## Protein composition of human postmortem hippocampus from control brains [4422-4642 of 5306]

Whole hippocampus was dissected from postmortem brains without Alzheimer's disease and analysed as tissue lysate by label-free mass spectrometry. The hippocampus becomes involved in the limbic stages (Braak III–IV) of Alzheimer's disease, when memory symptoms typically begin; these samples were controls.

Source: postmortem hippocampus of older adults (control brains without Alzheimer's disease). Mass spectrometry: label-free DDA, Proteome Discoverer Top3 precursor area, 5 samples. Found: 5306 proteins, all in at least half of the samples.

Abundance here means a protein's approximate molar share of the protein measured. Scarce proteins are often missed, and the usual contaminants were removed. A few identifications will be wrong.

- Ubiquitin carboxyl-terminal hydrolase 4 (USP4) [Q13107]; 5.3 ppm
- Protein preY, mitochondrial (PYURF) [Q96I23]; 5.3 ppm
- UPF0598 protein C8orf82 (C8orf82) [Q6P1X6]; 5.3 ppm, found in 4 of 5
- Beta-secretase 1 (BACE1) [P56817]; 5.3 ppm
- Zinc finger protein 638 (ZNF638) [Q14966]; 5.2 ppm
- Long-chain fatty acid transport protein 2 (SLC27A2) [O14975]; 5.2 ppm
- Tight junction protein 2 (TJP2) [Q9UDY2]; 5.2 ppm
- WW domain-binding protein 11 (WBP11) [Q9Y2W2]; 5.2 ppm
- WAS protein family homolog 2 (WASH2P) [Q6VEQ5]; 5.2 ppm
- Metalloproteinase inhibitor 2 (TIMP2) [P16035]; 5.2 ppm
- Myocardin-related transcription factor A (MRTFA) [Q969V6]; 5.2 ppm
- Signal transducer and activator of transcription 6 (STAT6) [P42226]; 5.2 ppm
- Large ribosomal subunit protein uL13m (MRPL13) [Q9BYD1]; 5.2 ppm
- Potassium voltage-gated channel subfamily A member 6 (KCNA6) [P17658]; 5.2 ppm
- Caveolae-associated protein 3 (CAVIN3) [Q969G5]; 5.2 ppm
- eEF1A lysine and N-terminal methyltransferase (METTL13) [Q8N6R0]; 5.2 ppm
- Rho guanine nucleotide exchange factor 17 (ARHGEF17) [Q96PE2]; 5.1 ppm
- Vitamin D-binding protein (GC) [P02774]; 5.1 ppm
- H/ACA ribonucleoprotein complex subunit DKC1 (DKC1) [O60832]; 5.1 ppm, found in 4 of 5
- Focadhesin (FOCAD) [Q5VW36]; 5.1 ppm, found in 4 of 5
- Neogenin (NEO1) [Q92859]; 5.1 ppm
- 1-phosphatidylinositol 4,5-bisphosphate phosphodiesterase beta-4 (PLCB4) [Q15147]; 5.1 ppm
- Lysosomal-trafficking regulator (LYST) [Q99698]; 5.1 ppm
- NIPA-like protein 3 (NIPAL3) [Q6P499]; 5.1 ppm
- Carbonic anhydrase-related protein 11 (CA11) [O75493]; 5.1 ppm, found in 3 of 5
- Pleckstrin homology domain-containing family A member 1 (PLEKHA1) [Q9HB21]; 5.1 ppm
- Protocadherin-17 (PCDH17) [O14917]; 5.1 ppm
- Syndecan-4 (SDC4) [P31431]; 5.1 ppm
- Solute carrier family 12 member 6 (SLC12A6) [Q9UHW9]; 5.1 ppm
- Serine/threonine-protein phosphatase 2B catalytic subunit gamma isoform (PPP3CC) [P48454]; 5.1 ppm
- DENN domain-containing protein 4C (DENND4C) [Q5VZ89]; 5 ppm
- Protein OS-9 (OS9) [Q13438]; 5 ppm
- V-set and transmembrane domain-containing protein 2B (VSTM2B) [A6NLU5]; 5 ppm
- Methionine synthase (MTR) [Q99707]; 5 ppm
- Multifunctional methyltransferase subunit TRM112-like protein (TRMT112) [Q9UI30]; 5 ppm
- Protein O-mannose kinase (POMK) [Q9H5K3]; 5 ppm, found in 4 of 5
- Phospholipid-transporting ATPase ABCA3 (ABCA3) [Q99758]; 5 ppm
- Forkhead box protein K2 (FOXK2) [Q01167]; 5 ppm
- E3 ubiquitin ligase RNF121 (RNF121) [Q9H920]; 5 ppm
- SWI/SNF-related matrix-associated actin-dependent regulator of chromatin subfamily A member 5 (SMARCA5) [O60264]; 5 ppm
- SNF-related serine/threonine-protein kinase (SNRK) [Q9NRH2]; 5 ppm
- SLAIN motif-containing protein 1 (SLAIN1) [Q8ND83]; 5 ppm
- Solute carrier family 2, facilitated glucose transporter member 6 (SLC2A6) [Q9UGQ3]; 5 ppm, found in 4 of 5
- WD repeat-containing protein 18 (WDR18) [Q9BV38]; 5 ppm
- Protein C-mannosyl-transferase DPY19L1 (DPY19L1) [Q2PZI1]; 5 ppm
- Phosphatidylinositol-3,5-bisphosphate 3-phosphatase MTMR3 (MTMR3) [Q13615]; 4.9 ppm
- DnaJ homolog subfamily C member 2 (DNAJC2) [Q99543]; 4.9 ppm
- Neuroendocrine convertase 1 (PCSK1) [P29120]; 4.9 ppm, found in 4 of 5
- Monofunctional C1-tetrahydrofolate synthase, mitochondrial (MTHFD1L) [Q6UB35]; 4.9 ppm
- Cadherin-20 (CDH20) [Q9HBT6]; 4.9 ppm
- Sulfhydryl oxidase 1 (QSOX1) [O00391]; 4.9 ppm
- Zinc finger and BTB domain-containing protein 20 (ZBTB20) [Q9HC78]; 4.9 ppm
- Signal recognition particle 9 kDa protein (SRP9) [P49458]; 4.9 ppm
- Ras association domain-containing protein 2 (RASSF2) [P50749]; 4.9 ppm
- RanBP2-like and GRIP domain-containing protein 3 (RGPD3) [A6NKT7]; 4.9 ppm
- Acid-sensing ion channel 1 (ASIC1) [P78348]; 4.9 ppm
- U4/U6.U5 tri-snRNP-associated protein 1 (SART1) [O43290]; 4.8 ppm
- Adaptin ear-binding coat-associated protein 2 (NECAP2) [Q9NVZ3]; 4.8 ppm
- GTPase IMAP family member 1 (GIMAP1) [Q8WWP7]; 4.8 ppm
- Arginase-2, mitochondrial (ARG2) [P78540]; 4.8 ppm
- Antigen peptide transporter 2 (TAP2) [Q03519]; 4.8 ppm
- Autophagy-related protein 2 homolog A (ATG2A) [Q2TAZ0]; 4.8 ppm
- Bridge-like lipid transfer protein family member 2 (BLTP2) [Q14667]; 4.8 ppm
- E3 ubiquitin-protein ligase RNF34 (RNF34) [Q969K3]; 4.8 ppm
- Conserved oligomeric Golgi complex subunit 2 (COG2) [Q14746]; 4.8 ppm
- Regulation of nuclear pre-mRNA domain-containing protein 1A (RPRD1A) [Q96P16]; 4.8 ppm, found in 4 of 5
- ADP-ribosyl cyclase/cyclic ADP-ribose hydrolase 2 (BST1) [Q10588]; 4.8 ppm, found in 4 of 5
- GPI-anchor transamidase (PIGK) [Q92643]; 4.8 ppm
- Deoxyribonuclease-1-like 1 (DNASE1L1) [P49184]; 4.8 ppm
- Ras GTPase-activating protein 2 (RASA2) [Q15283]; 4.8 ppm
- E3 ubiquitin-protein ligase ZNF598 (ZNF598) [Q86UK7]; 4.8 ppm
- Nuclear factor 1 A-type (NFIA) [Q12857]; 4.8 ppm
- Complexin-3 (CPLX3) [Q8WVH0]; 4.8 ppm, found in 3 of 5
- G-protein coupled receptor-associated sorting protein 2 (GPRASP2) [Q96D09]; 4.8 ppm
- Peroxisomal sarcosine oxidase (PIPOX) [Q9P0Z9]; 4.8 ppm
- Complement C1s subcomponent (C1S) [P09871]; 4.8 ppm
- Zinc finger CCCH domain-containing protein 18 (ZC3H18) [Q86VM9]; 4.8 ppm
- Testis-specific Y-encoded-like protein 4 (TSPYL4) [Q9UJ04]; 4.8 ppm
- Tapasin (TAPBP) [O15533]; 4.7 ppm
- Regulation of nuclear pre-mRNA domain-containing protein 1B (RPRD1B) [Q9NQG5]; 4.7 ppm
- Cyclin-dependent kinase 16 (CDK16) [Q00536]; 4.7 ppm
- PDZ domain-containing protein 11 (PDZD11) [Q5EBL8]; 4.7 ppm
- Guanine nucleotide-binding protein G(olf) subunit alpha (GNAL) [P38405]; 4.7 ppm
- Serine/threonine-protein kinase MARK2 (MARK2) [Q7KZI7]; 4.7 ppm
- Zinc transporter ZIP10 (SLC39A10) [Q9ULF5]; 4.7 ppm
- NEDD4 family-interacting protein 2 (NDFIP2) [Q9NV92]; 4.7 ppm
- Nicotinamide/nicotinic acid mononucleotide adenylyltransferase 3 (NMNAT3) [Q96T66]; 4.7 ppm
- Elongator complex protein 4 (ELP4) [Q96EB1]; 4.7 ppm
- Voltage-gated potassium channel subunit beta-1 (KCNAB1) [Q14722]; 4.7 ppm, found in 4 of 5
- Protein phosphatase 1 regulatory inhibitor subunit 16B (PPP1R16B) [Q96T49]; 4.7 ppm
- Oxidoreductase NAD-binding domain-containing protein 1 (OXNAD1) [Q96HP4]; 4.7 ppm
- Ubiquitin-conjugating enzyme E2 A (UBE2A) [P49459]; 4.7 ppm
- Rapamycin-insensitive companion of mTOR (RICTOR) [Q6R327]; 4.7 ppm
- Gem-associated protein 5 (GEMIN5) [Q8TEQ6]; 4.7 ppm
- GSK3B-interacting protein (GSKIP) [Q9P0R6]; 4.7 ppm
- Mitogen-activated protein kinase kinase kinase kinase 2 (MAP4K2) [Q12851]; 4.7 ppm
- FYVE, RhoGEF and PH domain-containing protein 4 (FGD4) [Q96M96]; 4.6 ppm
- Glycerophosphoinositol inositolphosphodiesterase GDPD2 (GDPD2) [Q9HCC8]; 4.6 ppm, found in 4 of 5
- Retrotransposon-derived protein PEG10 (PEG10) [Q86TG7]; 4.6 ppm, found in 3 of 5
- Spermatogenesis-associated protein 2-like protein (SPATA2L) [Q8IUW3]; 4.6 ppm
- Phospholipid phosphatase-related protein type 2 (PLPPR2) [Q96GM1]; 4.6 ppm, found in 4 of 5
- ELMO domain-containing protein 2 (ELMOD2) [Q8IZ81]; 4.6 ppm, found in 4 of 5
- SH3 domain-binding protein 1 (SH3BP1) [Q9Y3L3]; 4.6 ppm
- Deoxyribonuclease TATDN3 (TATDN3) [Q17R31]; 4.6 ppm
- Polyisoprenoid diphosphate/phosphate phosphohydrolase PLPP6 (PLPP6) [Q8IY26]; 4.6 ppm
- Polypeptide N-acetylgalactosaminyltransferase 17 (GALNT17) [Q6IS24]; 4.6 ppm
- Vacuolar protein sorting-associated protein 37A (VPS37A) [Q8NEZ2]; 4.6 ppm, found in 4 of 5
- Rab GTPase-activating protein 1-like (RABGAP1L) [Q5R372]; 4.6 ppm
- Pseudouridine-5'-phosphatase (PUDP) [Q08623]; 4.6 ppm
- Peroxisome biogenesis factor 10 (PEX10) [O60683]; 4.6 ppm
- SWI/SNF-related matrix-associated actin-dependent regulator of chromatin subfamily E member 1 (SMARCE1) [Q969G3]; 4.5 ppm
- Insulin-like growth factor 1 receptor (IGF1R) [P08069]; 4.5 ppm
- Bridge-like lipid transfer protein family member 3A (BLTP3A) [Q6BDS2]; 4.5 ppm
- Large ribosomal subunit protein uL14m (MRPL14) [Q6P1L8]; 4.5 ppm, found in 4 of 5
- Protein furry homolog-like (FRYL) [O94915]; 4.5 ppm
- Stress-associated endoplasmic reticulum protein 1 (SERP1) [Q9Y6X1]; 4.5 ppm
- Insulin receptor substrate 1 (IRS1) [P35568]; 4.5 ppm
- Sphingomyelin phosphodiesterase (SMPD1) [P17405]; 4.5 ppm
- Actin-like protein 6B (ACTL6B) [O94805]; 4.5 ppm
- Hippocalcin-like protein 1 (HPCAL1) [P37235]; 4.5 ppm, found in 4 of 5
- Evolutionarily conserved signaling intermediate in Toll pathway, mitochondrial (ECSIT) [Q9BQ95]; 4.5 ppm
- Mitochondrial basic amino acids transporter (SLC25A29) [Q8N8R3]; 4.4 ppm
- Large ribosomal subunit protein mL55 (MRPL55) [Q7Z7F7]; 4.4 ppm
- Mapk-regulated corepressor-interacting protein 1 (MCRIP1) [C9JLW8]; 4.4 ppm
- Syntabulin (SYBU) [Q9NX95]; 4.4 ppm
- Coenzyme Q-binding protein COQ10 homolog A, mitochondrial (COQ10A) [Q96MF6]; 4.4 ppm
- Protein prune homolog 2 (PRUNE2) [Q8WUY3]; 4.4 ppm
- Mitogen-activated protein kinase 11 (MAPK11) [Q15759]; 4.4 ppm
- Nucleoporin Nup43 (NUP43) [Q8NFH3]; 4.4 ppm
- Ribosomal protein S6 kinase alpha-5 (RPS6KA5) [O75582]; 4.4 ppm
- Multiple epidermal growth factor-like domains protein 10 (MEGF10) [Q96KG7]; 4.4 ppm
- Uridine-cytidine kinase 1 (UCK1) [Q9HA47]; 4.4 ppm
- Dual serine/threonine and tyrosine protein kinase (DSTYK) [Q6XUX3]; 4.4 ppm
- N-alpha-acetyltransferase 50 (NAA50) [Q9GZZ1]; 4.4 ppm
- Geranylgeranyl pyrophosphate synthase (GGPS1) [O95749]; 4.4 ppm
- Vesicle-associated membrane protein 4 (VAMP4) [O75379]; 4.4 ppm, found in 4 of 5
- Ras-related protein Rab-34 (RAB34) [Q9BZG1]; 4.4 ppm
- Protein Wnt-4 (WNT4) [P56705]; 4.4 ppm
- Charged multivesicular body protein 4b (CHMP4B) [Q9H444]; 4.4 ppm, found in 3 of 5
- Leucine rich adaptor protein 1 (LURAP1) [Q96LR2]; 4.4 ppm
- Importin-13 (IPO13) [O94829]; 4.4 ppm
- Ankyrin repeat and LEM domain-containing protein 2 (ANKLE2) [Q86XL3]; 4.4 ppm
- Rho guanine nucleotide exchange factor 25 (ARHGEF25) [Q86VW2]; 4.4 ppm
- Neuronal vesicle trafficking-associated protein 2 (NSG2) [Q9Y328]; 4.4 ppm
- Alpha- and gamma-adaptin-binding protein p34 (AAGAB) [Q6PD74]; 4.4 ppm, found in 4 of 5
- Trafficking protein particle complex subunit 6B (TRAPPC6B) [Q86SZ2]; 4.4 ppm
- Mitochondrial protein C2orf69 (C2orf69) [Q8N8R5]; 4.4 ppm
- Volume-regulated anion channel subunit LRRC8D (LRRC8D) [Q7L1W4]; 4.3 ppm, found in 4 of 5
- Echinoderm microtubule-associated protein-like 6 (EML6) [Q6ZMW3]; 4.3 ppm
- Protein Hikeshi (HIKESHI) [Q53FT3]; 4.3 ppm
- Phenylalanine--tRNA ligase, mitochondrial (FARS2) [O95363]; 4.3 ppm
- Inactive dipeptidyl peptidase 10 (DPP10) [Q8N608]; 4.3 ppm, found in 4 of 5
- Tubulin gamma-1 chain (TUBG1) [P23258]; 4.3 ppm
- 5'-nucleotidase domain-containing protein 1 (NT5DC1) [Q5TFE4]; 4.3 ppm, found in 4 of 5
- Anoctamin-8 (ANO8) [Q9HCE9]; 4.3 ppm, found in 4 of 5
- SPRY domain-containing protein 7 (SPRYD7) [Q5W111]; 4.3 ppm
- Phosphorylase b kinase regulatory subunit alpha, liver isoform (PHKA2) [P46019]; 4.3 ppm
- Dual specificity protein phosphatase 19 (DUSP19) [Q8WTR2]; 4.3 ppm
- 5-azacytidine-induced protein 2 (AZI2) [Q9H6S1]; 4.3 ppm
- Vasorin (VASN) [Q6EMK4]; 4.3 ppm, found in 4 of 5
- Serine/threonine-protein kinase PAK 4 (PAK4) [O96013]; 4.3 ppm
- Prothrombin (F2) [P00734]; 4.3 ppm
- RUN domain-containing protein 3B (RUNDC3B) [Q96NL0]; 4.3 ppm
- Transmembrane protein 74 (TMEM74) [Q96NL1]; 4.2 ppm, found in 4 of 5
- Volume-regulated anion channel subunit LRRC8C (LRRC8C) [Q8TDW0]; 4.2 ppm
- Nuclear cap-binding protein subunit 2 (NCBP2) [P52298]; 4.2 ppm
- RAC-alpha serine/threonine-protein kinase (AKT1) [P31749]; 4.2 ppm
- Transmembrane protein 87A (TMEM87A) [Q8NBN3]; 4.2 ppm
- RING finger protein 141 (RNF141) [Q8WVD5]; 4.2 ppm
- DENN domain-containing protein 11 (DENND11) [A4D1U4]; 4.2 ppm
- Inter-alpha-trypsin inhibitor heavy chain H1 (ITIH1) [P19827]; 4.2 ppm
- Latent-transforming growth factor beta-binding protein 2 (LTBP2) [Q14767]; 4.2 ppm
- Solute carrier family 12 member 7 (SLC12A7) [Q9Y666]; 4.2 ppm, found in 4 of 5
- Antithrombin-III (SERPINC1) [P01008]; 4.2 ppm
- Kelch-like protein 42 (KLHL42) [Q9P2K6]; 4.2 ppm
- Large ribosomal subunit protein uL23m (MRPL23) [Q16540]; 4.2 ppm
- Oxysterol-binding protein-related protein 10 (OSBPL10) [Q9BXB5]; 4.2 ppm
- Alpha-globin transcription factor CP2 (TFCP2) [Q12800]; 4.2 ppm
- Unconventional prefoldin RPB5 interactor 1 (URI1) [O94763]; 4.2 ppm
- Zinc-alpha-2-glycoprotein (AZGP1) [P25311]; 4.2 ppm
- Kynurenine/alpha-aminoadipate aminotransferase, mitochondrial (AADAT) [Q8N5Z0]; 4.2 ppm
- OTU domain-containing protein 7A (OTUD7A) [Q8TE49]; 4.2 ppm
- Vacuolar ATPase assembly protein VMA12 (VMA12) [Q8N511]; 4.1 ppm
- Double C2-like domain-containing protein beta (DOC2B) [Q14184]; 4.1 ppm
- Neutrophil elastase (ELANE) [P08246]; 4.1 ppm
- GAS2-like protein 1 (GAS2L1) [Q99501]; 4.1 ppm
- Phosphatidylinositol 3,4,5-trisphosphate 5-phosphatase 2 (INPPL1) [O15357]; 4.1 ppm
- Metalloproteinase inhibitor 3 (TIMP3) [P35625]; 4.1 ppm
- GPN-loop GTPase 1 (GPN1) [Q9HCN4]; 4.1 ppm
- ADP-dependent glucokinase (ADPGK) [Q9BRR6]; 4.1 ppm
- Conserved oligomeric Golgi complex subunit 6 (COG6) [Q9Y2V7]; 4.1 ppm
- Transmembrane protein 59-like (TMEM59L) [Q9UK28]; 4.1 ppm, found in 4 of 5
- Solute carrier organic anion transporter family member 3A1 (SLCO3A1) [Q9UIG8]; 4.1 ppm
- Chemokine-like protein TAFA-5 (TAFA5) [Q7Z5A7]; 4.1 ppm
- Hemoglobin subunit delta (HBD) [P02042]; 4.1 ppm, found in 4 of 5
- Ubiquitin carboxyl-terminal hydrolase 54 (USP54) [Q70EL1]; 4.1 ppm
- Neurotrophic factor BDNF precursor form (BDNF) [P23560]; 4 ppm
- Band 4.1-like protein 5 (EPB41L5) [Q9HCM4]; 4 ppm
- ELAV-like protein 3 (ELAVL3) [Q14576]; 4 ppm
- Galactose-1-phosphate uridylyltransferase (GALT) [P07902]; 4 ppm
- Aryl hydrocarbon receptor nuclear translocator 2 (ARNT2) [Q9HBZ2]; 4 ppm
- Hypoxia-inducible factor 1-alpha inhibitor (HIF1AN) [Q9NWT6]; 4 ppm, found in 4 of 5
- Serine/threonine-protein kinase Nek1 (NEK1) [Q96PY6]; 4 ppm
- Mitochondrial calcium uniporter regulator 1 (MCUR1) [Q96AQ8]; 4 ppm
- Probable E3 ubiquitin-protein ligase DTX3 (DTX3) [Q8N9I9]; 4 ppm
- E3 ubiquitin-protein ligase HERC2 (HERC2) [O95714]; 4 ppm
- Ubiquinol-cytochrome c reductase complex assembly factor 4 (UQCC4) [Q4G0I0]; 4 ppm
- COMM domain-containing protein 3 (COMMD3) [Q9UBI1]; 4 ppm
- Heat shock 70 kDa protein 14 (HSPA14) [Q0VDF9]; 4 ppm
- GDH/6PGL endoplasmic bifunctional protein (H6PD) [O95479]; 4 ppm, found in 4 of 5
- Cathepsin G (CTSG) [P08311]; 4 ppm
- Equilibrative nucleobase transporter 1 (SLC43A3) [Q8NBI5]; 4 ppm
- Snurportin-1 (SNUPN) [O95149]; 4 ppm, found in 4 of 5
- Laminin subunit alpha-1 (LAMA1) [P25391]; 4 ppm
- Leucine-rich repeat and fibronectin type-III domain-containing protein 5 (LRFN5) [Q96NI6]; 4 ppm
- Protein mago nashi homolog (MAGOH) [P61326]; 4 ppm, found in 4 of 5
- Large neutral amino acids transporter small subunit 4 (SLC43A2) [Q8N370]; 3.9 ppm
- Phosphatidylinositol 3,4,5-trisphosphate-dependent Rac exchanger 2 protein (PREX2) [Q70Z35]; 3.9 ppm
- Calcium uptake protein 1, mitochondrial (MICU1) [Q9BPX6]; 3.9 ppm, found in 4 of 5
- Dual E2 ubiquitin-conjugating enzyme/E3 ubiquitin-protein ligase BIRC6 (BIRC6) [Q9NR09]; 3.9 ppm
- Glycerol-3-phosphate acyltransferase 4 (GPAT4) [Q86UL3]; 3.9 ppm